# Chlorocebus sabaeus MGA MAX dimerization protein MGA

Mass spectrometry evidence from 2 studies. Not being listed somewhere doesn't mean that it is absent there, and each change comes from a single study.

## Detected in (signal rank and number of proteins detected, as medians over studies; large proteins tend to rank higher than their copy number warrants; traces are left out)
• Vero E6 cells (Chlorocebus sabaeus with Severe acute respiratory syndrome coronavirus 2) | no. 2100 of 4300 (1 study)
• COS-7 cells | no. 3200 of 7900 (1 study)
• Vero E6 cells | no. 2400 of 4000 (1 study)